Title: Sus scrofa GTF2F2 General transcription factor IIF subunit 2

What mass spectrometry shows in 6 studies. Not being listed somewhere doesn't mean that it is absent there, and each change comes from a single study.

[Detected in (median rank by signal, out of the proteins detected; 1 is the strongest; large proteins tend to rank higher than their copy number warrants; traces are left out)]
- pancreatic ductal organoids: no. 2800 of 8300 (1 study)
- endometrium: no. 3000 of 5100 (1 study)
- left ventricle: no. 3000 of 5000 (1 study)
- right ventricle: no. 3100 of 5000 (1 study)
- pancreas: no. 3700 of 6500 (2 studies, 2800 to 4600)
- right atrium: no. 3300 of 5200 (1 study)
- anterior pituitary cells: no. 4000 of 6400 (1 study)
- left atrium: no. 3600 of 5200 (1 study)